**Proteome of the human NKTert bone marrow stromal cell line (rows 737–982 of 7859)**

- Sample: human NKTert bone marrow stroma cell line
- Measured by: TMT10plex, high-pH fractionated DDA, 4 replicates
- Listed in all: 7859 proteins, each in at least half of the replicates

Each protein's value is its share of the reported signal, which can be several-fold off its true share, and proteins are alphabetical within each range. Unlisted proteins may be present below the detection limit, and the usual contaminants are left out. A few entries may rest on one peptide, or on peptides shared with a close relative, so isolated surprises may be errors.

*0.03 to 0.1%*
Gene,Accession,Protein
ACO1,P21399,Cytoplasmic aconitate hydratase
ACTL6A,O96019,Actin-like protein 6A
ACTR2,P61160,Actin-related protein 2
AHCTF1,Q8WYP5,Protein ELYS
ALDH9A1,P49189,4-trimethylaminobutyraldehyde dehydrogenase
ANXA7,P20073,Annexin A7
ASNS,P08243,Asparagine synthetase [glutamine-hydrolyzing]
ATP2B1,P20020,Plasma membrane calcium-transporting ATPase 1
ATP5F1B,P06576,"ATP synthase F(1) complex subunit beta, mitochondrial"
ATP6V1A,P38606,V-type proton ATPase catalytic subunit A
ATP6V1B2,P21281,"V-type proton ATPase subunit B, brain isoform"
ATXN10,Q9UBB4,Ataxin-10
BAG2,O95816,BAG family molecular chaperone regulator 2
CDK1,A0A024QZP7,"Cell division cycle 2, G1 to S and G2 to M, isoform CRA_a"
COPS2,P61201,COP9 signalosome complex subunit 2
CPNE1,B0QZ18,Copine-1
CS,B4DJV2,Citrate synthase
CSPG4,Q6UVK1,Chondroitin sulfate proteoglycan 4
CTSA,P10619,Lysosomal protective protein
CUL2,A0A0A0MTN0,Cullin-2
CUL3,Q13618,Cullin-3
DDX42,Q86XP3,ATP-dependent RNA helicase DDX42
DDX47,Q9H0S4,Probable ATP-dependent RNA helicase DDX47
DHX16,O60231,Pre-mRNA-splicing factor ATP-dependent RNA helicase DHX16
DHX29,Q7Z478,ATP-dependent RNA helicase DHX29
DLGAP5,Q15398,Disks large-associated protein 5
DNAJC9,Q8WXX5,DnaJ homolog subfamily C member 9
EEF1B2,P24534,Elongation factor 1-beta
EIF2A,Q9BY44,Eukaryotic translation initiation factor 2A
EIF2AK2,P19525,"Interferon-induced, double-stranded RNA-activated protein kinase"
ELAC2,Q9BQ52,Zinc phosphodiesterase ELAC protein 2
EPB41L3,Q9Y2J2,Band 4.1-like protein 3
EPHA2,P29317,Ephrin type-A receptor 2
ERC1,Q8IUD2,ELKS/Rab6-interacting/CAST family member 1
ETF1,B7Z7P8,Eukaryotic peptide chain release factor subunit 1
EXOSC10,Q01780,Exosome complex component 10
FBL,P22087,rRNA 2'-O-methyltransferase fibrillarin
FHL2,A0A0A0MSG2,Four and a half LIM domains protein 2
FKBP15,Q5T1M5,FK506-binding protein 15
FRYL,O94915,Protein furry homolog-like
FUS,H3BPE7,RNA-binding protein FUS
GNL1,P36915,Guanine nucleotide-binding protein-like 1
GOLGA2,Q08379,Golgin subfamily A member 2
HDGFL2,Q7Z4V5,Hepatoma-derived growth factor-related protein 2
HELLS,A0A0B4J1V9,"Helicase, lymphoid-specific, isoform CRA_b"
HERC4,Q5GLZ8,Probable E3 ubiquitin-protein ligase HERC4
HMGN2,P05204,Non-histone chromosomal protein HMG-17
HOOK3,Q86VS8,Protein Hook homolog 3
IFIT1,P09914,Antiviral innate immune response effector IFIT1
IKBIP,Q70UQ0,Inhibitor of nuclear factor kappa-B kinase-interacting protein
ILKAP,Q9H0C8,Integrin-linked kinase-associated serine/threonine phosphatase 2C
IPO9,Q96P70,Importin-9
KHDRBS1,Q07666,"KH domain-containing, RNA-binding, signal transduction-associated protein 1"
LAMB1,G3XAI2,Laminin subunit beta-1
LETM1,O95202,Mitochondrial proton/calcium exchanger protein
LUC7L3,O95232,Luc7-like protein 3
MAP1A,E9PGC8,Microtubule-associated protein 1A
METAP2,F8VQZ7,Methionine aminopeptidase 2
MYO1E,Q12965,Unconventional myosin-Ie
NANS,Q9NR45,N-acetylneuraminate-9-phosphate synthase
NEMF,O60524,Ribosome quality control complex subunit NEMF
NES,P48681,Nestin
NEXN,Q0ZGT2,Nexilin
NUCKS1,Q9H1E3,Nuclear ubiquitous casein and cyclin-dependent kinase substrate 1
OGA,O60502,Protein O-GlcNAcase
PAFAH1B1,P43034,Platelet-activating factor acetylhydrolase IB subunit beta
PFAS,O15067,Phosphoribosylformylglycinamidine synthase
PKN2,Q16513,Serine/threonine-protein kinase N2
PLOD1,Q02809,"Procollagen-lysine,2-oxoglutarate 5-dioxygenase 1"
PML,P29590,Protein PML
PNPT1,Q8TCS8,"Polyribonucleotide nucleotidyltransferase 1, mitochondrial"
PPIF,P30405,"Peptidyl-prolyl cis-trans isomerase F, mitochondrial"
PRP4K,Q13523,Serine/threonine-protein kinase PRP4 homolog
PSMA1,P25786,Proteasome subunit alpha type-1
RBBP6,Q7Z6E9,E3 ubiquitin-protein ligase RBBP6
RNF20,Q5VTR2,E3 ubiquitin-protein ligase BRE1A
RPS15,K7EQJ5,40S ribosomal protein S15
RRM2,P31350,Ribonucleoside-diphosphate reductase subunit M2
SAE1,Q9UBE0,SUMO-activating enzyme subunit 1
SBDS,A0A087X020,Ribosome maturation protein SBDS
SEC16A,F1T0I1,Protein transport protein Sec16A
SEPTIN9,Q9UHD8,Septin-9
SET,Q01105,Protein SET
SH3KBP1,Q96B97,SH3 domain-containing kinase-binding protein 1
SLC25A6,P12236,ADP/ATP translocase 3
SPECC1L,Q69YQ0,Cytospin-A
SUB1,P53999,Activated RNA polymerase II transcriptional coactivator p15
TCERG1,O14776,Transcription elongation regulator 1
TPD52L2,O43399,Tumor protein D54
TRIP10,Q15642,Cdc42-interacting protein 4
U2SURP,O15042,U2 snRNP-associated SURP motif-containing protein
USP47,Q96K76,Ubiquitin carboxyl-terminal hydrolase 47
VBP1,P61758,Prefoldin subunit 3
VDAC3,Q9Y277,Non-selective voltage-gated ion channel VDAC3
VPS13C,Q709C8,Intermembrane lipid transfer protein VPS13C

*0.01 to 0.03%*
Symbol,Protein id,Description
ABCF2,Q9UG63,ATP-binding cassette sub-family F member 2
ACOT7,O00154,Cytosolic acyl coenzyme A thioester hydrolase
ADNP,Q9H2P0,Activity-dependent neuroprotector homeobox protein
ADRM1,Q16186,Proteasomal ubiquitin receptor ADRM1
AGPS,O00116,"Alkyldihydroxyacetonephosphate synthase, peroxisomal"
AIFM1,O95831,"Apoptosis-inducing factor 1, mitochondrial"
ALDH7A1,P49419,Alpha-aminoadipic semialdehyde dehydrogenase
ANKLE2,Q86XL3,Ankyrin repeat and LEM domain-containing protein 2
APEX1,G3V3M6,DNA-(apurinic or apyrimidinic site) lyase
ARFGAP3,H0Y6A0,ADP-ribosylation factor GTPase-activating protein 3
ARHGAP18,Q8N392,Rho GTPase-activating protein 18
ATL3,F5H6I7,Atlastin-3
BICD2,Q8TD16,Protein bicaudal D homolog 2
BUB3,O43684,Mitotic checkpoint protein BUB3
CAPN1,P07384,Calpain-1 catalytic subunit
CC2D1A,Q6P1N0,Coiled-coil and C2 domain-containing protein 1A
CCDC124,Q96CT7,Coiled-coil domain-containing protein 124
CD2AP,Q9Y5K6,CD2-associated protein
CD63,F8VV56,CD63 antigen
CDK5RAP3,Q96JB5,CDK5 regulatory subunit-associated protein 3
CEBPZ,Q03701,CCAAT/enhancer-binding protein zeta
CHD1,O14646,Chromodomain-helicase-DNA-binding protein 1
CHORDC1,Q9UHD1,Cysteine and histidine-rich domain-containing protein 1
CLASP1,F8WA11,CLIP-associating protein 1
CLTA,F8WF69,Clathrin light chain A
CNP,P09543,"2',3'-cyclic-nucleotide 3'-phosphodiesterase"
COL6A1,P12109,Collagen alpha-1(VI) chain
COX4I1,P13073,"Cytochrome c oxidase subunit 4 isoform 1, mitochondrial"
CPSF6,Q16630,Cleavage and polyadenylation specificity factor subunit 6
CRNKL1,Q9BZJ0,Crooked neck-like protein 1
CSTF1,Q05048,Cleavage stimulation factor subunit 1
CTPS1,P17812,CTP synthase 1
CTR9,Q6PD62,RNA polymerase-associated protein CTR9 homolog
CUL1,Q13616,Cullin-1
CUL5,Q93034,Cullin-5
DAB2,P98082,Disabled homolog 2
DDX24,G3V529,ATP-dependent RNA helicase DDX24
DHX36,Q9H2U1,ATP-dependent DNA/RNA helicase DHX36
DNM2,P50570,Dynamin-2
DPYSL2,Q16555,Dihydropyrimidinase-related protein 2
EDF1,O60869,Endothelial differentiation-related factor 1
EHD4,Q9H223,EH domain-containing protein 4
EIF4A3,P38919,Eukaryotic initiation factor 4A-III
EIF5A,I3L397,Eukaryotic translation initiation factor 5A
ELAVL1,Q15717,ELAV-like protein 1
EMC1,Q8N766,ER membrane protein complex subunit 1
ENAH,A0A0U1RRM6,Protein enabled homolog
EXOSC9,Q06265,Exosome complex component RRP45
FANCI,Q9NVI1,Fanconi anemia group I protein
G6PD,P11413,Glucose-6-phosphate 1-dehydrogenase
GEMIN4,I3L2C7,Gem-associated protein 4
GLOD4,Q9HC38,Glyoxalase domain-containing protein 4
GOT1,P17174,"Aspartate aminotransferase, cytoplasmic"
GRPEL1,Q9HAV7,"GrpE protein homolog 1, mitochondrial"
GSTP1,P09211,Glutathione S-transferase P
GTF3C1,Q12789,General transcription factor 3C polypeptide 1
HARS1,P12081,"Histidine--tRNA ligase, cytoplasmic"
HCFC1,P51610,Host cell factor 1
HDAC2,Q92769,Histone deacetylase 2
HMGA2,F5H2A4,High mobility group protein HMGI-C
HNRNPDL,A0A087WUK2,Heterogeneous nuclear ribonucleoprotein D-like
IARS2,Q9NSE4,"Isoleucine--tRNA ligase, mitochondrial"
ICAM1,P05362,Intercellular adhesion molecule 1
IFIT3,O14879,Interferon-induced protein with tetratricopeptide repeats 3
IGF2BP2,F8W930,Insulin-like growth factor 2 mRNA-binding protein 2
ILK,A0A0A0MTH3,Integrin-linked protein kinase
KANK2,Q63ZY3,KN motif and ankyrin repeat domain-containing protein 2
KIAA1524,A0A087X211,Protein CIP2A
LSM14B,Q5TBP9,Protein LSM14 homolog B
LTN1,O94822,E3 ubiquitin-protein ligase listerin
LYAR,Q9NX58,Cell growth-regulating nucleolar protein
MACROH2A1,O75367,Core histone macro-H2A.1
MAGED2,Q9UNF1,Melanoma-associated antigen D2
MAN2A1,Q16706,Alpha-mannosidase 2
MAP1S,Q66K74,Microtubule-associated protein 1S
MAT2A,P31153,S-adenosylmethionine synthase isoform type-2
MPHOSPH10,O00566,U3 small nucleolar ribonucleoprotein protein MPP10
MRE11A,F8W7U8,Double-strand break repair protein MRE11A
MTDH,Q86UE4,Protein LYRIC
MTHFD1L,B7ZM99,MTHFD1L protein
NAA25,Q14CX7,"N-alpha-acetyltransferase 25, NatB auxiliary subunit"
NAE1,Q13564,NEDD8-activating enzyme E1 regulatory subunit
NBAS,A2RRP1,NBAS subunit of NRZ tethering complex
NOL11,Q9H8H0,Nucleolar protein 11
NOL6,A0A0A0MRW6,Nucleolar protein 6
NPLOC4,Q8TAT6,Nuclear protein localization protein 4 homolog
NUFIP2,Q7Z417,FMR1-interacting protein NUFIP2
NUP88,Q99567,Nuclear pore complex protein Nup88
OAT,P04181,"Ornithine aminotransferase, mitochondrial"
OSBP,P22059,Oxysterol-binding protein 1
PAICS,E9PBS1,Multifunctional protein ADE2
PAK2,Q13177,Serine/threonine-protein kinase PAK 2
PBK,Q96KB5,Lymphokine-activated killer T-cell-originated protein kinase
PDLIM7,Q9NR12,PDZ and LIM domain protein 7
PFKM,P08237,"ATP-dependent 6-phosphofructokinase, muscle type"
PGD,P52209,"6-phosphogluconate dehydrogenase, decarboxylating"
PGM1,P36871,Phosphoglucomutase-1
PHF3,Q92576,PHD finger protein 3
POLD1,M0R2B7,DNA polymerase
POP1,Q99575,Ribonucleases P/MRP protein subunit POP1
PPP1R18,A0A0G2JHC2,Phostensin
PPP5C,H0YDU8,Serine/threonine-protein phosphatase
PRKAR1A,P10644,cAMP-dependent protein kinase type I-alpha regulatory subunit
PRMT5,O14744,Protein arginine N-methyltransferase 5
PRPF4,O43172,U4/U6 small nuclear ribonucleoprotein Prp4
PSMB3,P49720,Proteasome subunit beta type-3
PSMB7,Q99436,Proteasome subunit beta type-7
PSMD14,O00487,26S proteasome non-ATPase regulatory subunit 14
PSMD5,Q16401,26S proteasome non-ATPase regulatory subunit 5
PSME1,Q06323,Proteasome activator complex subunit 1
PTBP1,A0A0U1RRM4,Polypyrimidine tract-binding protein 1
PTGES3,Q15185,Prostaglandin E synthase 3
RAP1GDS1,P52306,Rap1 GTPase-GDP dissociation stimulator 1
RFC1,P35251,Replication factor C subunit 1
RNF40,O75150,E3 ubiquitin-protein ligase BRE1B
RO60,P10155,RNA-binding protein RO60
RPL29,P47914,Large ribosomal subunit protein eL29
RPL9,P32969,Large ribosomal subunit protein uL6
RPS11,P62280,Small ribosomal subunit protein uS17
RSF1,Q96T23,Remodeling and spacing factor 1
RTF1,Q92541,RNA polymerase-associated protein RTF1 homolog
SCFD1,Q8WVM8,Sec1 family domain-containing protein 1
SEC23IP,Q9Y6Y8,SEC23-interacting protein
SEC63,Q9UGP8,Translocation protein SEC63 homolog
SF3A3,Q12874,Splicing factor 3A subunit 3
SKIC3,Q6PGP7,Superkiller complex protein 3
SLC25A24,Q6NUK1,Mitochondrial adenyl nucleotide antiporter SLC25A24
SLC25A5,P05141,ADP/ATP translocase 2
SLC3A2,F5GZS6,4F2 cell-surface antigen heavy chain
SMARCC1,Q92922,SWI/SNF complex subunit SMARCC1
SNRPD2,P62316,Small nuclear ribonucleoprotein Sm D2
SNW1,Q13573,SNW domain-containing protein 1
SRSF3,P84103,Serine/arginine-rich splicing factor 3
SSR3,C9JA28,Translocon-associated protein subunit gamma
SUGP2,M0R2Z9,SURP and G-patch domain-containing protein 2
SUPT5H,O00267,Transcription elongation factor SPT5
TARDBP,Q13148,TAR DNA-binding protein 43
TBCE,Q15813,Tubulin-specific chaperone E
TMEM43,Q9BTV4,Transmembrane protein 43
TMSB4X,P62328,Thymosin beta-4
TMX3,Q96JJ7,Protein disulfide-isomerase TMX3
TOMM34,Q15785,Mitochondrial import receptor subunit TOM34
TPM1,H0YK48,Tropomyosin alpha-1 chain
TPM2,P07951,Tropomyosin beta chain
TSN,E9PGT1,Translin
TSNAX,Q99598,Translin-associated protein X
TXNDC5,Q8NBS9,Thioredoxin domain-containing protein 5
UBTF,P17480,Nucleolar transcription factor 1
UHRF1,A0A087WTW0,E3 ubiquitin-protein ligase UHRF1
UTP14A,Q9BVJ6,U3 small nucleolar RNA-associated protein 14 homolog A
ZNF185,O15231,Zinc finger protein 185